## NUP188, Nucleoporin NUP188 in Homo sapiens (entries 1 to 244 of 733)

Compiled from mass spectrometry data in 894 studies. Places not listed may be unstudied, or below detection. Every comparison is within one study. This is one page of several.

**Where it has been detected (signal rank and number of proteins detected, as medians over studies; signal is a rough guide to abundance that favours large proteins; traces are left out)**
LM2 cells; #510 of 7400 (1 study)
cervical squamous cell carcinoma cells; #520 of 6300 (1 study)
SNU-C5 cells (Homo sapiens with Escherichia coli); #740 of 9100 (1 study)
SNU-C5 cells; #750 of 8000 (1 study)
D283 Med cells; #920 of 9600 (1 study)
KBM-7 cells; #830 of 7500 (1 study)
HCCLM3 cells; #750 of 5800 (1 study)
HBLAK cells; #510 of 2400 (1 study)
TEX cells; #860 of 6800 (1 study)
MEL202 R625G-DEG cells; #940 of 7900 (1 study)
testis; #840 of 5700 (1 study)
MDA-MB-231-LM2 cells; #840 of 5600 (1 study)
SNU-423 cells; #920 of 6600 (1 study)
cultured breast cell line; #970 of 6900 (1 study)
low-grade serous ovarian cancer cells; #690 of 3400 (1 study)
Hep3B2.1-7 cells; #970 of 6600 (1 study)
NALM-6 cells; #1100 of 8100 (1 study)
cultured cancer cells; #1100 of 8300 (1 study)
TIG-3 cells; #980 of 6700 (1 study)
ovarian clear cell carcinoma cells; #960 of 6100 (1 study)
OCI-Ly1 cells; #1100 of 7900 (1 study)
iPSC-derived neural cells; #1100 of 8300 (1 study)
embryonic stem cells; #1100 of 7200 (5 studies, 940 to 3200)
A549 cells (Homo sapiens with Simian adenovirus Y25 with Severe acute respiratory syndrome coronavirus 2); #1000 of 6400 (1 study)
Flp-In T-REx 293 cells; #1200 of 8300 (1 study)
ventricular zone; #680 of 2600 (1 study)
fibroblasts (Homo sapiens with Human betaherpesvirus 5); #1100 of 6900 (1 study)
cortical plate; #690 of 2600 (1 study)
urothelial tumoroids; #840 of 3800 (1 study)
KM12 cells; #1100 of 6700 (1 study)
HFFF2 cells (Homo sapiens with Human betaherpesvirus 5); #1100 of 6800 (1 study)
cancer cell lines; #1200 of 6900 (2 studies, 1100 to 1200)
N/TERT-1 keratinocytes; #1100 of 6900 (1 study)
osteosarcoma cells; #1200 of 7100 (1 study)
Huh7 cells (Homo sapiens with Severe acute respiratory syndrome coronavirus 2); #1200 of 7600 (1 study)
OV231 cells; #1200 of 7200 (1 study)
NCI-H1568 cells; #1200 of 7200 (1 study)
293T cells (Homo sapiens with Severe acute respiratory syndrome coronavirus 2); #1200 of 7600 (1 study)
LN-229 cells; #760 of 2900 (1 study)
A549 cells (Homo sapiens with Human adenovirus C serotype 5); #1100 of 5600 (1 study)
liver sinusoidal endothelial cells; #1200 of 6800 (1 study)
Huh7 cells (Homo sapiens with MERS coronavirus); #1200 of 6900 (1 study)
1321N1 cells; #1500 of 11000 (1 study)
giant cell tumor of bone cells; #1300 of 7000 (1 study)
JJN-3 cells; #1400 of 8400 (1 study)
sperm; #880 of 3300 (8 studies, middle half 790 to 990)
OVCAR-8 cells; #1300 of 6300 (2 studies, 1100 to 1400)
fibroblasts (Homo sapiens with human cytomegalovirus); #1300 of 6600 (1 study)
acute myeloid leukemia cells; #1000 of 4300 (1 study)
OV81.2 cells; #1300 of 7200 (1 study)
A549 cells (Homo sapiens with Influenza B virus); #1200 of 5300 (1 study)
BT-20 cells; #1400 of 8100 (1 study)
HEK293T cells (Homo sapiens with Severe acute respiratory syndrome coronavirus 2); #1200 of 5200 (1 study)
NCI-H660 cells; #1600 of 9500 (1 study)
CD8+ CAR-T cells; #1300 of 6400 (1 study)
prostate tumor orthograft (Homo sapiens with Mus musculus); #890 of 3000 (1 study)
iPSC-derived cardiac cells; #1400 of 6800 (1 study)
LS180 cells; #1700 of 11000 (1 study)
NCI-H929 cells; #1500 of 8500 (1 study)
VM-Cub-1 cells; #810 of 2400 (1 study)
C-33 A cells; #610 of 1400 (1 study)
SK-BR-3 cells; #1300 of 5600 (1 study)
BT-549 cells; #1400 of 7000 (3 studies, 1400 to 2200)
iPSC-derived neuronal cells; #1500 of 7600 (1 study)
THP-1 macrophages (Homo sapiens with Vaccinia virus); #1500 of 7200 (1 study)
KYSE-270 cells; #1600 of 8300 (1 study)
CD4+ T cells; #1500 of 7700 (2 studies, 890 to 2200)
HAP1 cells; #1500 of 7000 (12 studies, middle half 840 to 1900)
1BR3-hTERT cells; #1500 of 7400 (1 study)
NB1 cells; #1600 of 8300 (2 studies, 870 to 2400)
HMC3 cells; #1600 of 8100 (2 studies)
C-28/I2 cells; #1100 of 3800 (1 study)
UM-UC-3 cells; #1200 of 4100 (2 studies, 840 to 1500)
osteoblasts; #1500 of 7100 (1 study)
Ewing sarcoma xenograft tumors (Homo sapiens with Mus musculus); #1400 of 5600 (1 study)
SCC13 cells; #1200 of 4400 (1 study)
CHLA-266 cells; #960 of 2700 (1 study)
lymphoma cell lines; #1700 of 9100 (1 study)
GAMG cells; #1500 of 7000 (2 studies, 1200 to 1900)
RKO cells; #1300 of 5200 (9 studies, middle half 1100 to 1800)
renal proximal tubular epithelial cells (Homo sapiens with BK polyomavirus); #1600 of 7500 (1 study)
Huh7 cells (Homo sapiens with SARS coronavirus); #1500 of 6500 (1 study)
pancreatic cancer cells; #1500 of 6300 (3 studies, 1400 to 1500)
RC-K8 cells; #1700 of 7800 (1 study)
MIA PaCa-2 cells; #1500 of 6100 (8 studies, middle half 1400 to 2000)
T24 cells; #1700 of 7700 (2 studies, 720 to 2700)
intestinal organoid monolayers (Homo sapiens with microbial community); #1500 of 6300 (1 study)
A549-hACE2 cells (Homo sapiens with Severe acute respiratory syndrome coronavirus 2); #1600 of 6700 (1 study)
AMO-1 cells; #1400 of 5300 (1 study)
GSC456 glioblastoma stem cells; #1600 of 7000 (1 study)
RH36 cells; #1300 of 4300 (1 study)
neural stem cells; #1800 of 8400 (2 studies, 1600 to 2000)
renal proximal tubular epithelial cells; #1700 of 7500 (1 study)
LS1034 cells; #1700 of 7900 (1 study)
RD cells; #1700 of 7700 (2 studies, 1500 to 2000)
glioma stem cells; #1700 of 7000 (3 studies, 1300 to 2800)
SW480 and SW620 cells; #1200 of 3700 (1 study)
urothelial cells (Homo sapiens with BK polyomavirus); #1700 of 7500 (1 study)
A549-hACE2 cells; #1600 of 6700 (1 study)
thymus; #1100 of 3100 (1 study)
iPSC-derived retinal pigment epithelium; #1700 of 7600 (1 study)
tumor pericytes; #1500 of 5600 (1 study)
HPAC cells; #1600 of 6100 (1 study)
fibroblasts; #1700 of 7300 (3 studies, 1500 to 2400)
AsPC-1 cells; #1600 of 6700 (1 study)
H1299 cells; #1700 of 7300 (3 studies, 1200 to 4400)
SaOS-2 cells; #1700 of 7000 (1 study)
PSN1 cells; #1900 of 8900 (1 study)
dermal microvascular endothelial cells; #1700 of 6700 (2 studies, 1000 to 2300)
urothelial cells; #1800 of 7500 (1 study)
urothelial tumor cells; #1300 of 3700 (1 study)
SW1710 cells; #1000 of 2500 (1 study)
293T cells; #1500 of 5400 (2 studies, 1200 to 1800)
lentoid bodies; #1900 of 8700 (1 study)
WaGa cells (Homo sapiens with Merkel cell polyomavirus); #1300 of 4200 (1 study)
LM3 cells; #1500 of 5300 (1 study)
MCF10A cells; #1700 of 6800 (6 studies, 910 to 2900)
SF188 cells; #1100 of 2800 (1 study)
LNCaP cells; #1600 of 6100 (6 studies, 1300 to 3700)
HEK293T cells; #1600 of 5600 (38 studies, middle half 1200 to 2200)
ES-2 cells; #1500 of 4800 (1 study)
SK-MEL-28 cells; #1700 of 7000 (2 studies, 1400 to 2100)
SUM159PT cells; #1600 of 5600 (5 studies, 1100 to 2900)
naive pluripotent stem cells; #1400 of 4300 (1 study)
organotypic epidermis; #1700 of 6700 (1 study)
HFFF-TERT fibroblasts (Homo sapiens with Human betaherpesvirus 5); #1800 of 7000 (2 studies, 1200 to 2400)
peripheral blood AML blasts; #1600 of 5500 (1 study)
COR-L24 cells; #2000 of 8500 (1 study)
PLB-985 cells; #1600 of 5900 (1 study)
Flp-In 293 cells; #1900 of 7700 (1 study)
KM12L4a cells; #1600 of 5600 (1 study)
DU145 cells; #1700 of 6200 (2 studies, 1400 to 2000)
GP2d cells; #1700 of 6200 (1 study)
iPS cells; #1300 of 3800 (4 studies, 1000 to 2300)
proximal tubular epithelial cells; #1700 of 6400 (1 study)
K562 cells; #1700 of 6000 (22 studies, middle half 1100 to 2300)
Huh7 cells; #1900 of 7300 (10 studies, middle half 1600 to 2400)
kidney tubular epithelial cells; #2100 of 9200 (1 study)
ERα-CALUX cells; #1500 of 4700 (1 study)
ML-2 cells; #1700 of 5800 (1 study)
T-ALL cells; #1900 of 7500 (1 study)
KG-1 cells; #1700 of 6000 (1 study)
induced pluripotent stem cells; #1900 of 7500 (16 studies, middle half 1400 to 2400)
HFFF-TERT fibroblasts (Homo sapiens with human cytomegalovirus); #1700 of 5800 (1 study)
OE33 cells; #1500 of 4600 (2 studies, 900 to 2100)
nasal mucosa; #1400 of 4000 (1 study)
Hs 578T cells; #1700 of 5600 (2 studies, 1500 to 1900)
bone marrow mesenchymal stem cells; #1700 of 5500 (2 studies, 1200 to 2100)
SH-SY5Y cells; #1900 of 7300 (14 studies, middle half 1700 to 2700)
TT cells; #2000 of 8100 (1 study)
peripheral blood leukemia cells; #1700 of 5600 (3 studies, 1600 to 2000)
U-87 MG cells; #1900 of 7400 (3 studies, 980 to 3100)
Jurkat cells; #1800 of 6500 (15 studies, middle half 1600 to 2400)
HEK293 cells; #1800 of 6400 (41 studies, middle half 1500 to 2300)
SU.86.86 cells; #2000 of 7900 (1 study)
CHME3 cells; #1400 of 3800 (1 study)
hTERT RPE-1 cells; #1900 of 7100 (3 studies, 1200 to 2600)
SW480 cells; #1900 of 6700 (8 studies, middle half 1700 to 2400)
Panc 10.05 cells; #1700 of 5500 (1 study)
SK-N-BE(2) cells (Homo sapiens with Human alphaherpesvirus 3); #1700 of 5600 (1 study)
DKFZ-BT66 cells; #1800 of 5700 (1 study)
stem cell-derived cerebral organoids; #1700 of 5600 (1 study)
T-REx-293 cells; #2000 of 7100 (2 studies, 1500 to 2400)
H1792 cells; #1300 of 2900 (1 study)
MKL-1 cells (Homo sapiens with Merkel cell polyomavirus); #1500 of 3900 (1 study)
JeKo-1 cells; #1700 of 5500 (1 study)
adrenal gland; #2000 of 6900 (2 studies, 500 to 3400)
OCI-AML5 cells; #1800 of 5900 (1 study)
U1 cells (Homo sapiens with Human immunodeficiency virus 1); #1900 of 6400 (1 study)
MOLT-4 cells; #1800 of 5600 (2 studies, 1300 to 2200)
enteroids; #1900 of 6300 (1 study)
HUVEC-CS cells; #1800 of 5900 (1 study)
embryoid bodies; #2000 of 7200 (1 study)
SW620 cells; #1900 of 6500 (5 studies, 1100 to 3000)
SKOV3-IP1 cells; #1900 of 6300 (1 study)
MO3.13 cells; #1300 of 3200 (1 study)
OCI-AML2 cells; #1900 of 6100 (1 study)
A-498 cells; #1800 of 5300 (2 studies, 1400 to 2100)
OCI-AML3 cells; #1700 of 5100 (2 studies, 1600 to 1900)
craniopharyngioma; #1400 of 3600 (1 study)
SiHa cells; #910 of 1400 (1 study)
LUHMES cells; #1700 of 4700 (2 studies, 1400 to 1900)
SIG-M5 cells; #1800 of 5800 (1 study)
LS174T cells; #1700 of 4700 (2 studies, 1400 to 1900)
EGI-1 cells; #1800 of 5800 (1 study)
WM239A cells; #2000 of 7200 (1 study)
skin tumor; #2000 of 6500 (1 study)
Huh7 xenograft tumor (Homo sapiens with Mus musculus); #1600 of 4400 (1 study)
Caco-2 cells (Homo sapiens with Severe acute respiratory syndrome coronavirus 2); #1800 of 5200 (3 studies, 1100 to 2000)
LX-2 cells; #2100 of 7300 (2 studies, 1900 to 2300)
RS4;11 cells; #1900 of 5800 (1 study)
trophectoderm-like cells; #2300 of 8600 (1 study)
SW1990 cells; #2100 of 7000 (1 study)
IGROV1 cells; #1800 of 5200 (1 study)
H441 cells; #2200 of 7700 (2 studies, 1900 to 2400)
PC-3 and PC-3M cells; #1300 of 2600 (1 study)
gastric cancer cell lines; #2100 of 7500 (1 study)
BLM cells; #2200 of 7700 (1 study)
PeTa cells; #1500 of 3700 (1 study)
H4 cells; #1800 of 5100 (1 study)
medulloblastoma; #2200 of 7700 (2 studies, 2100 to 2300)
PNT1A cells; #1800 of 5300 (1 study)
MEG-01 cells; #2200 of 7300 (2 studies, 2100 to 2200)
HL-60 cells; #1900 of 5500 (4 studies, 520 to 2800)
OECM-1 cells; #2100 of 6700 (1 study)
HFFF-TERT fibroblasts; #2100 of 6900 (2 studies, 1300 to 2900)
prostate cancer cells; #2300 of 8400 (2 studies, 1600 to 3000)
HCT116 cells; #1900 of 5400 (31 studies, middle half 1500 to 2200)
A673 cells; #1900 of 5900 (2 studies, 1300 to 2600)
NCI-H23 cells; #1900 of 5400 (2 studies, 1600 to 2100)
MDA-MB-231 cells; #1800 of 4900 (29 studies, middle half 1500 to 2200)
T2 cells; #1700 of 4700 (1 study)
UT-7 cells; #2000 of 5900 (1 study)
MM6 cells; #2000 of 5900 (1 study)
BT12 cells; #1200 of 2400 (1 study)
Ewing sarcoma cells; #2200 of 7300 (1 study)
HFF-1 cells (Homo sapiens with Human betaherpesvirus 5); #1800 of 5100 (1 study)
medulloblastoma tumor; #2300 of 8300 (1 study)
Mono-Mac-6 cells; #2000 of 6000 (1 study)
SKM-1 cells; #2000 of 6000 (1 study)
A2780 cells; #2200 of 7300 (3 studies, 1600 to 2300)
iPSC-derived astrocytes (Homo sapiens with JC polyomavirus); #2200 of 7600 (1 study)
HFFF-TERT fibroblasts (Homo sapiens with Vaccinia virus); #2200 of 6900 (2 studies, 1400 to 2900)
SCaBER cells; #1900 of 5400 (1 study)
A549 cells (Homo sapiens with Influenza A virus); #2200 of 7100 (4 studies, 1400 to 3000)
hESC-derived organoids; #2200 of 7200 (1 study)
U937 cells; #2000 of 5800 (5 studies, 440 to 2200)
hepatic stellate cells; #2100 of 6400 (1 study)
EOL-1 cells; #2000 of 5900 (1 study)
mesangial cells; #2200 of 6800 (1 study)
OCI cells; #1400 of 2900 (1 study)
PEO1 cells; #2100 of 6300 (1 study)
SET-2 cells; #2000 of 5900 (1 study)
MDA-MB-435 cells; #1200 of 2000 (1 study)
A375 cells; #2000 of 6000 (12 studies, middle half 1300 to 2900)
BJ-5ta cells; #2100 of 6400 (1 study)
induced neurons; #2200 of 6700 (4 studies, 2000 to 2400)
iPSC-derived endothelial cells; #2200 of 6700 (1 study)
U2OS cells; #1900 of 5200 (18 studies, middle half 1800 to 2600)
MM.1S cells; #2200 of 6800 (5 studies, 940 to 3000)
OVCAR-3 cells; #2500 of 8700 (2 studies, 1700 to 3200)
Merkel cell carcinoma xenograft tumor (Homo sapiens with Mus musculus); #2700 of 11000 (1 study)
neuroblastoma cells; #1600 of 3800 (1 study)
JHOC-5 cells; #2200 of 6900 (2 studies, 2000 to 2400)